Outer mitochondrial membrane lipid metabolism regulator OPA3 (OPA3) in Chlorocebus sabaeus [A0A0D9S1Y7]

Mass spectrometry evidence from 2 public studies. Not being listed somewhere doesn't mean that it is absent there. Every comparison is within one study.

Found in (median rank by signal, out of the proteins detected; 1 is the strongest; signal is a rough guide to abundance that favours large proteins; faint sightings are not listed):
  Vero E6 cells  #1900 of 4000 (1 study)
  Vero E6 cells (Chlorocebus sabaeus with Severe acute respiratory syndrome coronavirus 2)  #2300 of 4300 (1 study)
  COS-7 cells  #4700 of 7900 (1 study)